Title: Mycobacterium tuberculosis Small ribosomal subunit protein uS7 (rpsG)

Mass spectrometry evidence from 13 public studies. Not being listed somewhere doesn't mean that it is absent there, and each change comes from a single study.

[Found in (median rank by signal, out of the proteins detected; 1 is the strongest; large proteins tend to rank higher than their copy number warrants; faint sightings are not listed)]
- cultured cells [no. 130 of 2000 (11 studies, middle half 90 to 180)]

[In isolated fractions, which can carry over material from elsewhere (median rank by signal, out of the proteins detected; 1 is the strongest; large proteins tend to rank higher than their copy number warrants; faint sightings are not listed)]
- cultured cells, inner membrane domain [no. 80 of 570 (1 study)]

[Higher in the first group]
- culture filtrate of Mycobacterium tuberculosis clinical isolate S169 cultures | acid stress pH 4.5 vs pH 6.5 | 1.9-fold (n=3)